Title: Small extracellular vesicles released by human ARPE-19 retinal pigment epithelial cells (1 to 428 of 1715)

ARPE-19 is a spontaneously immortalized human retinal pigment epithelial cell line. Small extracellular vesicles, which include exosomes formed inside multivesicular endosomes, were isolated from the medium of unmodified control cells. The study examines how endosomal maturation and degradation shape the protein cargo these vesicles carry.

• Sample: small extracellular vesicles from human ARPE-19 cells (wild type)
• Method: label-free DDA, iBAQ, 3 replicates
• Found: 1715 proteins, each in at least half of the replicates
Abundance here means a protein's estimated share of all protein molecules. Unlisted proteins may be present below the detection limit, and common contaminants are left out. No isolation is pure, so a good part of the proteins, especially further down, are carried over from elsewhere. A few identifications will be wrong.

Gene	Accession	Abundance (%)	Found in
ACTG1	P63261	7.2	3/3
UBB	B4DV12	5.7	3/3
H4C1	P62805	5.6	3/3
H3C15/H3C1/H3-4/…	Q71DI3	3.3	3/3
H2BC4	P62807	3	3/3
LGALS3BP	Q08380	2.8	3/3
SDCBP	O00560	2.5	3/3
ANXA2/ANXA2P2	P07355	2.4	3/3
CD9	P21926	2	3/3
HSPA8	P11142	1.8	3/3
S100A6	P06703	1.6	3/3
CD59	P13987	1.5	3/3
CD151	P48509	1.5	3/3
YWHAZ	P63104	1.5	3/3
SLC2A1	P11166	1.4	3/3
HGS	O14964	1.3	3/3
TSPAN4	O14817	1.2	3/3
BSG	P35613	1.2	3/3
CD81	P60033	1.1	3/3
CD63	P08962	1.1	3/3
MFGE8	Q08431	0.97	3/3
ITGB1	P05556	0.96	3/3
GNG12	Q9UBI6	0.93	3/3
GPRC5A	Q8NFJ5	0.9	3/3
STAM	Q92783	0.89	3/3
EDIL3	O43854	0.8	3/3
H2AX	P16104	0.77	3/3
ITGA3	P26006	0.74	3/3
ANXA5	P08758	0.71	3/3
CALM2	E7EMB3	0.65	3/3
GNB1	P62873	0.62	3/3
MSN	P26038	0.62	3/3
PDCD6IP	Q8WUM4	0.61	3/3
FTH1	P02794	0.61	3/3
PLSCR3	Q9NRY6	0.54	3/3
CRYAB	P02511	0.53	3/3
GJA1	P17302	0.48	3/3
TUBA1B	P68363	0.47	3/3
TFG	Q92734	0.47	3/3
ENO1	P06733	0.44	3/3
GNAI2	P04899	0.44	3/3
SLC3A2	P08195	0.43	3/3
ATP1A1	P05023	0.43	3/3
IST1	P53990	0.41	3/3
SLC16A3	O15427	0.4	3/3
HSPA1B/HSPA1A	P0DMV9	0.4	3/3
RAP1B/RAP1BL	P61224	0.37	3/3
RHOA	P61586	0.37	3/3
RRAS2	P62070	0.36	3/3
GAPDH	P04406	0.35	3/3
TUBB4B/TUBB4A	P68371	0.35	3/3
CYSTM1	Q9H1C7	0.35	3/3
ANXA1	P04083	0.35	3/3
PPIA	P62937	0.35	3/3
YWHAE	P62258	0.34	3/3
NHERF1	O14745	0.32	3/3
RAC1	P63000	0.3	3/3
ACTC1/ACTG2/ACTA1/…	P68032	0.3	3/3
CLIC4	Q9Y696	0.29	3/3
HLA-A	P04439	0.29	3/3
PKM	P14618	0.28	3/3
CFL1	P23528	0.28	3/3
LDHA	P00338	0.26	3/3
ACTN4	O43707	0.26	3/3
ATP1B1	P05026	0.24	3/3
CEP55	Q53EZ4	0.24	3/3
CTSD	P07339	0.24	3/3
LITAF	Q99732	0.24	3/3
EZR	P15311	0.23	3/3
ALDOA	P04075	0.23	3/3
ARF1/ARF3	P84077	0.22	3/3
ANXA11	P50995	0.21	3/3
CD82	P27701	0.21	3/3
CLIC1	O00299	0.21	3/3
CDC42	P60953	0.19	3/3
NT5E	P21589	0.19	3/3
H1-2	P16403	0.19	3/3
YWHAQ	P27348	0.19	3/3
SDC4	P31431	0.19	3/3
LDHB	P07195	0.18	3/3
CHMP4B	Q9H444	0.18	3/3
TGFBI	Q15582	0.18	3/3
CD99	P14209	0.17	3/3
EEF1A1P5/EEF1A1	Q5VTE0	0.17	3/3
TSG101	Q99816	0.17	3/3
CD44	P16070	0.17	3/3
RAB1A	P62820	0.17	3/3
PLS3	P13797	0.17	3/3
MVP	Q14764	0.17	3/3
EHD1	Q9H4M9	0.16	3/3
TSPAN9	O75954	0.16	3/3
CTSH	P09668	0.16	3/3
SLC16A1	P53985	0.16	3/3
RALA	P11233	0.16	3/3
GNB2	P62879	0.15	3/3
RDX	P35241	0.15	3/3
CHMP1B	Q7LBR1	0.15	3/3
PGAM1	P18669	0.15	3/3
HSP90AB1	P08238	0.15	3/3
RAB11B	Q15907	0.15	3/3
RAB10	P61026	0.14	3/3
PGK1	P00558	0.14	3/3
SLC7A5	Q01650	0.14	3/3
YWHAB	P31946	0.14	3/3
AHCY	P23526	0.14	3/3
CD47	Q08722	0.14	3/3
B2M	P61769	0.13	3/3
ACTBL2	Q562R1	0.13	2/3
PDCD6	O75340	0.13	3/3
S100A10	P60903	0.13	3/3
CHMP5	Q9NZZ3	0.13	3/3
YWHAG	P61981	0.13	3/3
ANXA6	P08133	0.13	3/3
PTGFRN	Q9P2B2	0.13	3/3
DNAJA2	O60884	0.12	3/3
CHMP2A	O43633	0.12	3/3
ATP2B4	P23634	0.12	3/3
CD276	Q5ZPR3	0.11	3/3
COTL1	Q14019	0.11	3/3
C1GALT1	Q9NS00	0.11	2/3
RNH1	P13489	0.11	3/3
MYL6	G8JLA2	0.11	3/3
RAB7A	P51149	0.11	3/3
VIM	P08670	0.11	3/3
RAB5C	P51148	0.1	3/3
IFITM3/IFITM1/IFITM2	Q01628	0.1	3/3
PLSCR1	O15162	0.1	3/3
VPS28	Q9UK41	0.1	3/3
PFN1	P07737	0.1	3/3
ACTB	P60709	0.1	3/3
ANXA4	P09525	0.1	3/3
RACGAP1	Q9H0H5	0.1	3/3
C1QTNF5	Q9BXJ0	0.1	3/3
CXADR	P78310	0.099	3/3
ITGB3	P05106	0.097	3/3
PODXL	O00592	0.096	3/3
SDC2	P34741	0.096	3/3
H2AZ2/H2AZ1	Q71UI9	0.092	3/3
BASP1	P80723	0.088	3/3
HSP90AA1	P07900	0.088	3/3
GNAI1	P63096	0.086	3/3
DNAJA1	P31689	0.085	3/3
VTA1	Q9NP79	0.084	3/3
RAB6A	P20340	0.084	3/3
FLNA	P21333	0.084	3/3
ANXA3	P12429	0.083	3/3
WDR1	O75083	0.083	3/3
H2BC21	Q16778	0.083	3/3
ANXA7	P20073	0.081	3/3
EPHA2	P29317	0.08	3/3
MPZL1	O95297	0.08	3/3
TUBB	P07437	0.079	3/3
MMP14	P50281	0.079	3/3
RAN	P62826	0.078	3/3
GNAI3	P08754	0.078	3/3
FBLN1	P23142	0.078	3/3
TMBIM1	Q969X1	0.076	3/3
STAM2	O75886	0.076	3/3
LCLAT1	Q6UWP7	0.076	3/3
CD46	P15529	0.075	3/3
TSPAN14	Q8NG11	0.074	3/3
IFT57	Q9NWB7	0.073	3/3
BANF1	O75531	0.072	3/3
TPI1	P60174	0.071	3/3
IGSF8	Q969P0	0.071	3/3
CCT3	P49368	0.07	3/3
NPTN	Q9Y639	0.07	3/3
GNAS	P63092	0.069	3/3
LHFPL2	Q6ZUX7	0.069	3/3
TMEM47	Q9BQJ4	0.068	3/3
STOM	P27105	0.068	3/3
TAGLN2	P37802	0.068	3/3
PPP1CA	P62136	0.067	3/3
PDGFRB	P09619	0.066	3/3
GPC4	O75487	0.066	3/3
KIF23	Q02241	0.065	3/3
TLN1	Q9Y490	0.065	3/3
ITM2B	Q9Y287	0.065	3/3
PLEKHB2	Q96CS7	0.063	3/3
ACTN1	P12814	0.063	3/3
S100A11	P31949	0.063	3/3
TKT	P29401	0.063	3/3
TFRC	P02786	0.063	3/3
MYRF	Q9Y2G1	0.062	3/3
CD33	P20138	0.062	3/3
EGFR	P00533	0.061	3/3
CYBRD1	Q53TN4	0.06	3/3
CLU	P10909	0.059	3/3
ALDH3B1	P43353	0.059	3/3
TSPAN3	O60637	0.059	3/3
SERINC1	Q9NRX5	0.059	3/3
ST13/ST13P5/ST13P4	P50502	0.058	3/3
CTSC	P53634	0.058	3/3
HEXB	P07686	0.058	3/3
CTNNA1	P35221	0.058	3/3
TIMP3	P35625	0.057	3/3
VAMP3	Q15836	0.056	3/3
ARF4	P18085	0.056	3/3
CHMP1A	Q9HD42	0.055	3/3
TUBA4A	P68366	0.055	3/3
CNP	P09543	0.055	3/3
SLC7A8	Q9UHI5	0.054	3/3
GDI2	P50395	0.054	3/3
TSPAN6	O43657	0.054	3/3
ICAM1	P05362	0.054	3/3
VPS4B	O75351	0.053	3/3
LRMDA	Q9H2I8	0.053	3/3
IFT74	Q96LB3	0.052	3/3
RAB32	Q13637	0.052	3/3
ITGAV	P06756	0.052	3/3
ARPC4	P59998	0.052	3/3
GPI	P06744	0.051	3/3
RAB8A	P61006	0.05	3/3
PMM2	H3BT06	0.05	2/3
LAMP1	P11279	0.049	3/3
ATP1B3	P54709	0.049	3/3
CLUAP1	Q96AJ1	0.049	3/3
GNAQ	P50148	0.049	3/3
GNG5	P63218	0.048	3/3
GPNMB	Q14956	0.048	3/3
VAMP5	O95183	0.048	3/3
PRDX6	P30041	0.048	3/3
FLOT1	O75955	0.047	3/3
IFT52	Q9Y366	0.045	3/3
SRI	P30626	0.045	3/3
TTYH3	Q9C0H2	0.045	3/3
GSTP1	P09211	0.045	3/3
RAB35	Q15286	0.045	3/3
RPS3	P23396	0.045	3/3
MYO1C	O00159	0.045	3/3
ILK	Q13418	0.044	3/3
IQGAP1	P46940	0.044	3/3
IFT81	Q8WYA0	0.044	3/3
SEMA4A	Q9H3S1	0.043	3/3
YWHAH	Q04917	0.043	3/3
RAP2B	P61225	0.042	3/3
PRNP	P04156	0.042	3/3
RAB8B	Q92930	0.042	3/3
MELTF	P08582	0.042	3/3
NME2	P22392	0.042	3/3
LGALS1	P09382	0.041	3/3
CSE1L	P55060	0.041	3/3
IFT22	Q9H7X7	0.04	3/3
NQO1	P15559	0.04	3/3
EVA1A	Q9H8M9	0.04	3/3
ALDH1A3	P47895	0.04	3/3
CTNNB1	P35222	0.04	3/3
IFT46	Q9NQC8	0.04	3/3
CMTM7	Q96FZ5	0.039	3/3
PTTG1IP	P53801	0.039	3/3
PLXNB2	O15031	0.039	3/3
EEF2	P13639	0.038	3/3
PEF1	Q9UBV8	0.038	3/3
KIF3B	O15066	0.038	3/3
LAMP2	P13473	0.038	3/3
RHOG	P84095	0.038	3/3
IFT70A	Q86WT1	0.038	3/3
RPL8	P62917	0.037	3/3
KIF3A	Q9Y496	0.037	3/3
CORO1C	Q9ULV4	0.037	3/3
PRDX1	Q06830	0.037	3/3
NECTIN2	Q92692	0.036	3/3
MAL2	Q969L2	0.036	3/3
GAS6	Q14393	0.036	2/3
SLC44A2	Q8IWA5	0.036	3/3
IFT172	Q9UG01	0.036	3/3
FKBP1A	P62942	0.035	3/3
GLIPR2	Q9H4G4	0.035	3/3
CTSA	P10619	0.035	3/3
PTP4A2	Q12974	0.035	3/3
TMEM98	Q9Y2Y6	0.035	3/3
TSPAN10	Q9H1Z9	0.035	3/3
ALCAM	Q13740	0.035	3/3
MYH9	P35579	0.034	3/3
JAM3	Q9BX67	0.034	3/3
ARHGDIA	P52565	0.034	3/3
CLTC	Q00610	0.034	3/3
EIF4A1	P60842	0.034	3/3
HLA-B	P01889	0.034	3/3
CD58	P19256	0.034	3/3
IFT20	Q8IY31	0.034	2/3
VCL	P18206	0.033	3/3
DNAJC7	Q99615	0.033	3/3
SLC38A1	Q9H2H9	0.033	3/3
RAB13	P51153	0.033	3/3
CAP1	Q01518	0.033	3/3
NIBAN2	Q96TA1	0.033	3/3
SLC31A1	O15431	0.033	3/3
TYRP1	P17643	0.033	3/3
GPC1	P35052	0.033	3/3
BROX	Q5VW32	0.032	3/3
RRAS	P10301	0.032	3/3
SLC67A1	Q96BI1	0.032	3/3
MDH1	P40925	0.032	3/3
SLC7A1	P30825	0.031	3/3
SLC29A1	Q99808	0.031	3/3
ITGA1	P56199	0.031	3/3
OCC1	Q8TAD7	0.031	3/3
CAPNS1	P04632	0.03	3/3
F3	P13726	0.03	3/3
SLC5A3	P53794	0.03	3/3
SCAMP3	O14828	0.03	3/3
ARF6	P62330	0.03	3/3
IFT88	Q13099	0.03	3/3
CLDND1	D6RC11	0.03	3/3
F10	P00742	0.029	3/3
H2AC14/H2AC12/H2AJ/…	Q99878	0.029	3/3
HRAS	P01112	0.029	3/3
MYOF	Q9NZM1	0.029	3/3
GPRC5B	Q9NZH0	0.029	3/3
MACROH2A1	O75367	0.029	3/3
TSPAN13	O95857	0.029	3/3
ADAM10	O14672	0.029	3/3
PEBP1	P30086	0.028	3/3
ARRDC1	Q8N5I2	0.028	3/3
RAB14	P61106	0.028	3/3
FLOT2	Q14254	0.028	3/3
STX4	Q12846	0.028	3/3
MME	P08473	0.028	3/3
CD55	P08174	0.028	3/3
CMTM6	Q9NX76	0.028	3/3
GIPC1	O14908	0.027	3/3
CAPN5	O15484	0.027	3/3
RAB21	Q9UL25	0.027	3/3
VPS37C	A5D8V6	0.027	3/3
GNB4	Q9HAV0	0.027	3/3
CHMP2B	Q9UQN3	0.027	3/3
RAB5B	P61020	0.026	3/3
ITGA5	P08648	0.026	3/3
CAPZB	B1AK87	0.026	3/3
SCAMP4	Q969E2	0.026	3/3
BAIAP2	Q9UQB8	0.026	3/3
CALR	P27797	0.026	3/3
MITD1	Q8WV92	0.026	3/3
FERMT2	Q96AC1	0.026	3/3
IFT56	A0AVF1	0.026	3/3
DKK1	O94907	0.026	3/3
RALB	P11234	0.026	3/3
SOD1	P00441	0.026	3/3
VAT1	Q99536	0.025	3/3
GOLGA7	Q7Z5G4	0.025	3/3
NPM1	P06748	0.025	3/3
RAB1B/RAB1C	Q9H0U4	0.025	3/3
GPM6A	P51674	0.024	3/3
KPNB1	Q14974	0.024	3/3
DKFZp686J1372	Q5HYB6	0.024	3/3
RARRES2	Q99969	0.024	3/3
RP2	O75695	0.024	3/3
RAB2A	P61019	0.024	3/3
DCBLD2	Q96PD2	0.024	3/3
CAB39	Q9Y376	0.024	3/3
CLEC11A	Q9Y240	0.024	3/3
AKR1B1	P15121	0.023	3/3
STXBP3	O00186	0.023	3/3
RAP1A	P62834	0.023	3/3
VCP	P55072	0.023	3/3
HSPB1	P04792	0.023	3/3
RPL37A	P61513	0.023	3/3
SYNGR2	O43760	0.022	3/3
VPS4A	Q9UN37	0.022	3/3
SEPTIN7	Q16181	0.022	3/3
SNX3	O60493	0.022	3/3
ITGA2B	P08514	0.022	3/3
IFT80	Q9P2H3	0.022	3/3
MAP2K1	Q02750	0.022	3/3
TBL2	Q9Y4P3	0.022	2/3
ARL8B	Q9NVJ2	0.021	3/3
SRC	P12931	0.021	3/3
GNA11	P29992	0.021	3/3
ACTR3	P61158	0.021	3/3
EIF5A/EIF5A2/EIF5AL1	P63241	0.021	3/3
CDIP1	Q9H305	0.021	3/3
M6PR	P20645	0.021	3/3
MCAM	P43121	0.021	3/3
FARP1	Q9Y4F1	0.021	3/3
F2R	P25116	0.021	3/3
DDR2	Q16832	0.021	3/3
PRDX2	P32119	0.021	3/3
OXTR	P30559	0.021	3/3
RAB34	Q9BZG1	0.02	3/3
LIMS1	P48059	0.02	3/3
PPP1CB	P62140	0.02	3/3
ANTXR1	Q9H6X2	0.02	3/3
TMEM168	Q9H0V1	0.02	3/3
KIFAP3	Q92845	0.02	3/3
BORCS6	Q96GS4	0.02	3/3
UBE2D3	P61077	0.02	3/3
HEG1	Q9ULI3	0.02	3/3
SEPTIN2	Q15019	0.02	3/3
AMY2B/AMY2A	P19961	0.019	3/3
TMEM59	Q9BXS4	0.019	3/3
CHMP3	Q9Y3E7	0.019	3/3
HSP90B1	P14625	0.019	3/3
SCARB2	Q14108	0.019	3/3
RNF167	Q9H6Y7	0.019	2/3
DAG1	Q14118	0.019	3/3
RAB22A	Q9UL26	0.019	3/3
DSTN	P60981	0.019	3/3
SLC39A14	Q15043	0.018	3/3
SLC2A3/SLC2A14	P11169	0.018	3/3
SNX5	Q9Y5X3	0.018	3/3
ARPC3	O15145	0.018	3/3
TOLLIP	Q9H0E2	0.018	3/3
ACTR2	P61160	0.018	3/3
CD99L2	Q8TCZ2	0.018	3/3
STX3	Q13277	0.018	3/3
PTPN23	Q9H3S7	0.017	3/3
ANKLE2	Q86XL3	0.017	3/3
RAB5A	P20339	0.017	3/3
LRP1	Q07954	0.017	3/3
CTNND1	O60716	0.017	3/3
HSPA5	P11021	0.017	3/3
F11R	Q9Y624	0.017	3/3
GSTO1	P78417	0.017	3/3
HMGB1/HMGB1P1	P09429	0.017	3/3
PSMA7	O14818	0.016	3/3
THBS4	P35443	0.016	3/3
TRAF3IP1	Q8TDR0	0.016	3/3
FERMT3	Q86UX7	0.016	3/3
RPL18	Q07020	0.016	3/3
FN1	P02751	0.016	3/3
CDH17	Q12864	0.016	3/3
ARFIP1	P53367	0.016	3/3
ATP6V0C	P27449	0.016	2/3
PI4K2A	Q9BTU6	0.016	3/3
MAPRE2	Q15555	0.016	3/3
PCBP1	Q15365	0.016	3/3
FTL	P02792	0.016	3/3

Tetraspanins (CD9, CD81, CD63, CD151, TSPAN4), syntenin-1 and the ESCRT-associated proteins HRS (HGS), STAM, ALIX (PDCD6IP) and IST1 rank high, the typical signature of endosome-derived small vesicles. Histones and ubiquitin are also among the most abundant entries, which is often seen in vesicle preparations and may partly reflect co-isolated chromatin or non-vesicular material. The abundance of lactadherin (MFGE8) and EDIL3 fits the phosphatidylserine-binding proteins commonly found on vesicle surfaces.